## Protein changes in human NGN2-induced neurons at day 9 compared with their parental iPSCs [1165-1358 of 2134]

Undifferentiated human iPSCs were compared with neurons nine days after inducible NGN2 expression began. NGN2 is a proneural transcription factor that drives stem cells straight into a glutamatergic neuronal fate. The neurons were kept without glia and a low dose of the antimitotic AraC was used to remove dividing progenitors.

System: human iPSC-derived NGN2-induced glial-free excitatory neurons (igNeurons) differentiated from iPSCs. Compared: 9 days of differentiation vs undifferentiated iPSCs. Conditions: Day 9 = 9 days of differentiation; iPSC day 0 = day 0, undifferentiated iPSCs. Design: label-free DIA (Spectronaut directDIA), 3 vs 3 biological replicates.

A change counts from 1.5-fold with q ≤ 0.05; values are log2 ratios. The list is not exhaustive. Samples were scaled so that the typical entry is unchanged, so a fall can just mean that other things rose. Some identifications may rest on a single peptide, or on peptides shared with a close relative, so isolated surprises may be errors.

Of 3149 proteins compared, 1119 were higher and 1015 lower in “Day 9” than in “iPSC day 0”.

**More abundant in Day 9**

| Symbol | Accession | Protein name | Log2 fold change | Same direction in |
| --- | --- | --- | --- | --- |
| UBA1 | P22314 | Ubiquitin-like modifier-activating enzyme 1 | +1.6 | 3/3 |
| UGGT1 | Q9NYU2 | UDP-glucose:glycoprotein glucosyltransferase 1 | +1.6 | 3/3 |
| NIT2 | Q9NQR4 | Omega-amidase NIT2 | +1.6 | 3/3 |
| PPM1A | P35813 | Protein phosphatase 1A | +1.6 | 3/3 |
| PRKRA | O75569 | Interferon-inducible double-stranded RNA-dependent protein kinase activator A | +1.6 | 3/3 |
| NIPSNAP1 | Q9BPW8 | Protein NipSnap homolog 1 | +1.6 | 3/3 |
| SUGP2 | Q8IX01 | SURP and G-patch domain-containing protein 2 | +1.6 | 3/3 |
| ARHGDIA | P52565 | Rho GDP-dissociation inhibitor 1 | +1.6 | 3/3 |
| SLC44A2 | Q8IWA5 | Choline transporter-like protein 2 | +1.5 | 3/3 |
| DBNL | Q9UJU6 | Drebrin-like protein | +1.5 | 3/3 |
| XPNPEP1 | Q9NQW7 | Xaa-Pro aminopeptidase 1 | +1.5 | 3/3 |
| MB21D2 | Q8IYB1 | Nucleotidyltransferase MB21D2 | +1.5 | 3/3 |
| RAB10 | P61026 | Ras-related protein Rab-10 | +1.5 | 3/3 |
| ASMTL | O95671 | Probable bifunctional dTTP/UTP pyrophosphatase/methyltransferase protein | +1.5 | 3/3 |
| APLP2 | Q06481 | Amyloid beta precursor like protein 2 | +1.5 | 3/3 |
| SLK | Q9H2G2 | STE20-like serine/threonine-protein kinase | +1.5 | 3/3 |
| STAU1 | O95793 | Double-stranded RNA-binding protein Staufen homolog 1 | +1.5 | 3/3 |
| DIP2B | Q9P265 | Disco-interacting protein 2 homolog B | +1.5 | 3/3 |
| BPNT1 | O95861 | 3'(2'),5'-bisphosphate nucleotidase 1 | +1.5 | 3/3 |
| PDK1 | Q15118 | [Pyruvate dehydrogenase (acetyl-transferring)] kinase isozyme 1, mitochondrial | +1.5 | 3/3 |
| HERC1 | Q15751 | Probable E3 ubiquitin-protein ligase HERC1 | +1.5 | 3/3 |
| UBQLN2 | Q9UHD9 | Ubiquilin-2 | +1.5 | 3/3 |
| CUL5 | Q93034 | Cullin-5 | +1.5 | 3/3 |
| DECR1 | Q16698 | 2,4-dienoyl-CoA reductase [(3E)-enoyl-CoA-producing], mitochondrial | +1.5 | 3/3 |
| RIDA | P52758 | 2-iminobutanoate/2-iminopropanoate deaminase | +1.5 | 3/3 |
| DTNA | Q9Y4J8 | Dystrobrevin alpha | +1.5 | 3/3 |
| DICER1 | Q9UPY3 | Endoribonuclease Dicer | +1.5 | 3/3 |
| POTEF | A5A3E0 | POTE ankyrin domain family member F | +1.5 | 3/3 |
| OXCT1 | P55809 | Succinyl-CoA:3-ketoacid coenzyme A transferase 1, mitochondrial | +1.5 | 3/3 |
| RAP2A | P10114 | Ras-related protein Rap-2a | +1.5 | 3/3 |
| SLC27A4 | Q6P1M0 | Long-chain fatty acid transport protein 4 | +1.5 | 3/3 |
| SFXN1 | Q9H9B4 | Sideroflexin-1 | +1.5 | 3/3 |
| GRIPAP1 | Q4V328 | GRIP1-associated protein 1 | +1.5 | 3/3 |
| JAM3 | Q9BX67 | Junctional adhesion molecule C | +1.5 | 3/3 |
| LIG3 | P49916 | DNA ligase 3 | +1.5 | 3/3 |
| ASRGL1 | Q7L266 | Isoaspartyl peptidase/L-asparaginase | +1.5 | 3/3 |
| TCAF1 | Q9Y4C2 | TRPM8 channel-associated factor 1 | +1.5 | 3/3 |
| NUDCD3 | Q8IVD9 | NudC domain-containing protein 3 | +1.5 | 3/3 |
| PPCS | Q9HAB8 | Phosphopantothenate--cysteine ligase | +1.5 | 3/3 |
| DTD1 | Q8TEA8 | D-aminoacyl-tRNA deacylase 1 | +1.5 | 3/3 |
| KIAA0513 | O60268 | Uncharacterized protein KIAA0513 | +1.4 | 3/3 |
| KRAS | P01116 | GTPase KRas | +1.4 | 3/3 |
| SYN2 | Q92777 | Synapsin-2 | +1.4 | 3/3 |
| APP | P05067 | Amyloid-beta precursor protein | +1.4 | 3/3 |
| HACD3 | Q9P035 | Very-long-chain (3R)-3-hydroxyacyl-CoA dehydratase 3 | +1.4 | 3/3 |
| FLOT1 | O75955 | Flotillin-1 | +1.4 | 3/3 |
| CDC42BPB | Q9Y5S2 | Serine/threonine-protein kinase MRCK beta | +1.4 | 3/3 |
| ADD1 | P35611 | Alpha-adducin | +1.4 | 3/3 |
| ABI2 | Q9NYB9 | Abl interactor 2 | +1.4 | 3/3 |
| CMPK1 | P30085 | UMP-CMP kinase | +1.4 | 3/3 |
| KIF5B | P33176 | Kinesin-1 heavy chain | +1.4 | 3/3 |
| CADM4 | Q8NFZ8 | Cell adhesion molecule 4 | +1.4 | 3/3 |
| GRHPR | Q9UBQ7 | Glyoxylate reductase/hydroxypyruvate reductase | +1.4 | 3/3 |
| HGS | O14964 | Hepatocyte growth factor-regulated tyrosine kinase substrate | +1.4 | 3/3 |
| RBKS | Q9H477 | Ribokinase | +1.4 | 3/3 |
| PRXL2A | Q9BRX8 | Peroxiredoxin-like 2A | +1.4 | 3/3 |
| TIPRL | O75663 | TIP41-like protein | +1.4 | 3/3 |
| IRGQ | Q8WZA9 | Immunity-related GTPase family Q protein | +1.4 | 3/3 |
| CTBP1 | Q13363 | C-terminal-binding protein 1 | +1.4 | 3/3 |
| PTPN1 | P18031 | Tyrosine-protein phosphatase non-receptor type 1 | +1.4 | 3/3 |
| DYNLRB1 | Q9NP97 | Dynein light chain roadblock-type 1 | +1.4 | 3/3 |
| DAB2IP | Q5VWQ8 | Disabled homolog 2-interacting protein | +1.4 | 3/3 |
| CYRIB | Q9NUQ9 | CYFIP-related Rac1 interactor B | +1.4 | 3/3 |
| EML1 | O00423 | Echinoderm microtubule-associated protein-like 1 | +1.4 | 3/3 |
| PANK4 | Q9NVE7 | 4'-phosphopantetheine phosphatase | +1.4 | 3/3 |
| VPS11 | Q9H270 | Vacuolar protein sorting-associated protein 11 homolog | +1.4 | 3/3 |
| PLA2G15 | Q8NCC3 | Lysosomal phospholipase A and acyltransferase | +1.4 | 3/3 |
| OGA | O60502 | Protein O-GlcNAcase | +1.4 | 3/3 |
| TLN2 | Q9Y4G6 | Talin-2 | +1.4 | 3/3 |
| RAB35 | Q15286 | Ras-related protein Rab-35 | +1.4 | 3/3 |
| MECR | Q9BV79 | Enoyl-[acyl-carrier-protein] reductase, mitochondrial | +1.4 | 3/3 |
| SEC22B | O75396 | Vesicle-trafficking protein SEC22b | +1.4 | 3/3 |
| SLC25A3 | Q00325 | Solute carrier family 25 member 3 | +1.4 | 3/3 |
| UFM1 | P61960 | Ubiquitin-fold modifier 1 | +1.4 | 3/3 |
| SUCLA2 | Q9P2R7 | Succinate--CoA ligase [ADP-forming] subunit beta, mitochondrial | +1.4 | 3/3 |
| RABEP1 | Q15276 | Rab GTPase-binding effector protein 1 | +1.4 | 3/3 |
| PRR36 | Q9H6K5 | Proline-rich protein 36 | +1.3 | 3/3 |
| DNM1L | O00429 | Dynamin-1-like protein | +1.3 | 3/3 |
| ARFGEF3 | Q5TH69 | Brefeldin A-inhibited guanine nucleotide-exchange protein 3 | +1.3 | 3/3 |
| PHPT1 | Q9NRX4 | 14 kDa phosphohistidine phosphatase | +1.3 | 3/3 |
| PI4KA | P42356 | Phosphatidylinositol 4-kinase alpha | +1.3 | 3/3 |
| PPME1 | Q9Y570 | Protein phosphatase methylesterase 1 | +1.3 | 3/3 |
| VPS28 | Q9UK41 | Vacuolar protein sorting-associated protein 28 homolog | +1.3 | 3/3 |
| QDPR | P09417 | Dihydropteridine reductase | +1.3 | 3/3 |
| PAFAH1B2 | P68402 | Platelet-activating factor acetylhydrolase IB subunit alpha2 | +1.3 | 3/3 |
| SPECC1L | Q69YQ0 | Cytospin-A | +1.3 | 3/3 |
| SLC23A2 | Q9UGH3 | Solute carrier family 23 member 2 | +1.3 | 3/3 |
| PRDX2 | P32119 | Peroxiredoxin-2 | +1.3 | 3/3 |
| VDAC3 | Q9Y277 | Non-selective voltage-gated ion channel VDAC3 | +1.3 | 3/3 |
| ACTA1 | P68133 | Actin, alpha skeletal muscle | +1.3 | 3/3 |
| CDIPT | O14735 | CDP-diacylglycerol--inositol 3-phosphatidyltransferase | +1.3 | 3/3 |
| STAM | Q92783 | Signal transducing adapter molecule 1 | +1.3 | 3/3 |
| INPP4A | Q96PE3 | Inositol polyphosphate-4-phosphatase type I A | +1.3 | 3/3 |
| DYNC1LI1 | Q9Y6G9 | Cytoplasmic dynein 1 light intermediate chain 1 | +1.3 | 3/3 |
| FARP1 | Q9Y4F1 | FERM, ARHGEF and pleckstrin domain-containing protein 1 | +1.3 | 3/3 |
| FAR2 | Q96K12 | Fatty acyl-CoA reductase 2 | +1.3 | 3/3 |
| UBE2L6 | O14933 | Ubiquitin/ISG15-conjugating enzyme E2 L6 | +1.3 | 3/3 |

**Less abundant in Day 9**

| Symbol | Accession | Description | Log2 fold change | Same direction in |
| --- | --- | --- | --- | --- |
| AGPS | O00116 | Alkyldihydroxyacetonephosphate synthase, peroxisomal | -1.4 | 3/3 |
| EIF3K | Q9UBQ5 | Eukaryotic translation initiation factor 3 subunit K | -1.4 | 3/3 |
| RPL23A | P62750 | Large ribosomal subunit protein uL23 | -1.4 | 3/3 |
| SMARCC1 | Q92922 | SWI/SNF complex subunit SMARCC1 | -1.4 | 3/3 |
| SLC44A1 | Q8WWI5 | Choline transporter-like protein 1 | -1.4 | 3/3 |
| NAA15 | Q9BXJ9 | N-alpha-acetyltransferase 15, NatA auxiliary subunit | -1.4 | 3/3 |
| EFL1 | Q7Z2Z2 | Elongation factor-like GTPase 1 | -1.4 | 3/3 |
| GART | P22102 | Trifunctional purine biosynthetic protein adenosine-3 | -1.4 | 3/3 |
| DDX3X | O00571 | ATP-dependent RNA helicase DDX3X | -1.4 | 3/3 |
| MAGI1 | Q96QZ7 | Membrane-associated guanylate kinase, WW and PDZ domain-containing protein 1 | -1.4 | 3/3 |
| EEF1A1 | P68104 | Elongation factor 1-alpha 1 | -1.4 | 3/3 |
| XPO1 | O14980 | Exportin-1 | -1.4 | 3/3 |
| RPAP1 | Q9BWH6 | RNA polymerase II-associated protein 1 | -1.4 | 3/3 |
| QARS1 | P47897 | Glutamine--tRNA ligase | -1.4 | 3/3 |
| EIF3G | O75821 | Eukaryotic translation initiation factor 3 subunit G | -1.4 | 3/3 |
| VCL | P18206 | Vinculin | -1.3 | 3/3 |
| RPL26 | P61254 | Large ribosomal subunit protein uL24 | -1.3 | 3/3 |
| HMGB3 | O15347 | High mobility group protein B3 | -1.3 | 3/3 |
| CACYBP | Q9HB71 | Calcyclin-binding protein | -1.3 | 3/3 |
| RBBP7 | Q16576 | Histone-binding protein RBBP7 | -1.3 | 3/3 |
| RBM17 | Q96I25 | Splicing factor 45 | -1.3 | 3/3 |
| GTF2I | P78347 | General transcription factor II-I | -1.3 | 3/3 |
| DDX5 | P17844 | Probable ATP-dependent RNA helicase DDX5 | -1.3 | 3/3 |
| CUL4A | Q13619 | Cullin-4A | -1.3 | 3/3 |
| IRF2BPL | Q9H1B7 | Probable E3 ubiquitin-protein ligase IRF2BPL | -1.3 | 3/3 |
| SRP68 | Q9UHB9 | Signal recognition particle subunit SRP68 | -1.3 | 3/3 |
| NUP133 | Q8WUM0 | Nuclear pore complex protein Nup133 | -1.3 | 3/3 |
| POU2F1 | P14859 | POU domain, class 2, transcription factor 1 | -1.3 | 3/3 |
| ZYX | Q15942 | Zyxin | -1.3 | 3/3 |
| ACACA | Q13085 | Acetyl-CoA carboxylase 1 | -1.3 | 3/3 |
| RPS25 | P62851 | Small ribosomal subunit protein eS25 | -1.3 | 3/3 |
| GTF3C5 | Q9Y5Q8 | General transcription factor 3C polypeptide 5 | -1.3 | 3/3 |
| UMPS | P11172 | Uridine 5'-monophosphate synthase | -1.3 | 3/3 |
| ALDH18A1 | P54886 | Delta-1-pyrroline-5-carboxylate synthase | -1.3 | 3/3 |
| MRI1 | Q9BV20 | Methylthioribose-1-phosphate isomerase | -1.3 | 3/3 |
| GTF3C4 | Q9UKN8 | General transcription factor 3C polypeptide 4 | -1.3 | 3/3 |
| PUS1 | Q9Y606 | Pseudouridylate synthase 1 homolog | -1.3 | 3/3 |
| EIF3D | O15371 | Eukaryotic translation initiation factor 3 subunit D | -1.3 | 3/3 |
| BCL9 | O00512 | B-cell CLL/lymphoma 9 protein | -1.3 | 3/3 |
| ELP2 | Q6IA86 | Elongator complex protein 2 | -1.3 | 3/3 |
| FAM98A | Q8NCA5 | Protein FAM98A | -1.3 | 3/3 |
| TIMM13 | Q9Y5L4 | Mitochondrial import inner membrane translocase subunit Tim13 | -1.3 | 3/3 |
| PSMG3 | Q9BT73 | Proteasome assembly chaperone 3 | -1.3 | 3/3 |
| YARS2 | Q9Y2Z4 | Tyrosine--tRNA ligase, mitochondrial | -1.3 | 3/3 |
| IPO7 | O95373 | Importin-7 | -1.3 | 3/3 |
| RPLP2 | P05387 | Large ribosomal subunit protein P2 | -1.3 | 3/3 |
| NUP93 | Q8N1F7 | Nuclear pore complex protein Nup93 | -1.3 | 3/3 |
| XPO5 | Q9HAV4 | Exportin-5 | -1.3 | 3/3 |
| MAT2B | Q9NZL9 | Methionine adenosyltransferase 2 subunit beta | -1.3 | 3/3 |
| UBE2K | P61086 | Ubiquitin-conjugating enzyme E2 K | -1.3 | 3/3 |
| CHORDC1 | Q9UHD1 | Cysteine and histidine-rich domain-containing protein 1 | -1.3 | 3/3 |
| SQLE | Q14534 | Squalene monooxygenase | -1.3 | 3/3 |
| POLR2E | P19388 | DNA-directed RNA polymerases I, II, and III subunit RPABC1 | -1.3 | 3/3 |
| NUP155 | O75694 | Nuclear pore complex protein Nup155 | -1.3 | 3/3 |
| NSUN2 | Q08J23 | RNA cytosine C(5)-methyltransferase NSUN2 | -1.3 | 3/3 |
| NUDCD1 | Q96RS6 | NudC domain-containing protein 1 | -1.3 | 3/3 |
| MBD3 | O95983 | Methyl-CpG-binding domain protein 3 | -1.3 | 3/3 |
| BDH2 | Q9BUT1 | Dehydrogenase/reductase SDR family member 6 | -1.3 | 3/3 |
| EIF5A | P63241 | Eukaryotic translation initiation factor 5A-1 | -1.3 | 3/3 |
| NT5C3A | Q9H0P0 | Cytosolic 5'-nucleotidase 3A | -1.3 | 3/3 |
| CDC16 | Q13042 | Cell division cycle protein 16 homolog | -1.3 | 3/3 |
| SMARCA5 | O60264 | SWI/SNF-related matrix-associated actin-dependent regulator of chromatin subfamily A member 5 | -1.3 | 3/3 |
| RPS15A | P62244 | Small ribosomal subunit protein uS8 | -1.3 | 3/3 |
| LSM14B | Q9BX40 | Protein LSM14 homolog B | -1.3 | 3/3 |
| TRMT1L | Q7Z2T5 | tRNA (guanine(27)-N(2))-dimethyltransferase | -1.2 | 3/3 |
| RBM25 | P49756 | RNA-binding protein 25 | -1.2 | 3/3 |
| RPL29 | P47914 | Large ribosomal subunit protein eL29 | -1.2 | 3/3 |
| EIF3F | O00303 | Eukaryotic translation initiation factor 3 subunit F | -1.2 | 3/3 |
| UPF3B | Q9BZI7 | Regulator of nonsense transcripts 3B | -1.2 | 3/3 |
| CAPG | P40121 | Macrophage-capping protein | -1.2 | 3/3 |
| NUP54 | Q7Z3B4 | Nucleoporin p54 | -1.2 | 3/3 |
| TBL1XR1 | Q9BZK7 | F-box-like/WD repeat-containing protein TBL1XR1 | -1.2 | 3/3 |
| ACTN1 | P12814 | Alpha-actinin-1 | -1.2 | 3/3 |
| RPS21 | P63220 | Small ribosomal subunit protein eS21 | -1.2 | 3/3 |
| HMGB1 | P09429 | High mobility group protein B1 | -1.2 | 3/3 |
| CELF1 | Q92879 | CUGBP Elav-like family member 1 | -1.2 | 3/3 |
| EIF3L | Q9Y262 | Eukaryotic translation initiation factor 3 subunit L | -1.2 | 3/3 |
| EIF2S2 | P20042 | Eukaryotic translation initiation factor 2 subunit 2 | -1.2 | 3/3 |
| TFRC | P02786 | Transferrin receptor protein 1 | -1.2 | 3/3 |
| PRRC2C | Q9Y520 | Protein PRRC2C | -1.2 | 3/3 |
| TJP1 | Q07157 | Tight junction protein 1 | -1.2 | 3/3 |
| AQR | O60306 | RNA helicase aquarius | -1.2 | 3/3 |
| TTI2 | Q6NXR4 | TELO2-interacting protein 2 | -1.2 | 3/3 |
| TRIP12 | Q14669 | E3 ubiquitin-protein ligase TRIP12 | -1.2 | 3/3 |
| SHMT2 | P34897 | Serine hydroxymethyltransferase, mitochondrial | -1.2 | 3/3 |
| AAMP | Q13685 | Angio-associated migratory cell protein | -1.2 | 3/3 |
| KNOP1 | Q1ED39 | Lysine-rich nucleolar protein 1 | -1.2 | 2/2 |
| AIMP2 | Q13155 | Aminoacyl tRNA synthase complex-interacting multifunctional protein 2 | -1.2 | 3/3 |
| ENO1 | P06733 | Alpha-enolase | -1.2 | 3/3 |
| PIAS4 | Q8N2W9 | E3 SUMO-protein ligase PIAS4 | -1.2 | 3/3 |
| RPRD1A | Q96P16 | Regulation of nuclear pre-mRNA domain-containing protein 1A | -1.2 | 3/3 |
| POLR2C | P19387 | DNA-directed RNA polymerase II subunit RPB3 | -1.2 | 3/3 |
| HNRNPF | P52597 | Heterogeneous nuclear ribonucleoprotein F | -1.2 | 3/3 |
| NUP160 | Q12769 | Nuclear pore complex protein Nup160 | -1.2 | 3/3 |
| SRP19 | P09132 | Signal recognition particle 19 kDa protein | -1.2 | 3/3 |
| POLR2A | P24928 | DNA-directed RNA polymerase II subunit RPB1 | -1.2 | 3/3 |
| DHX16 | O60231 | Pre-mRNA-splicing factor ATP-dependent RNA helicase DHX16 | -1.2 | 3/3 |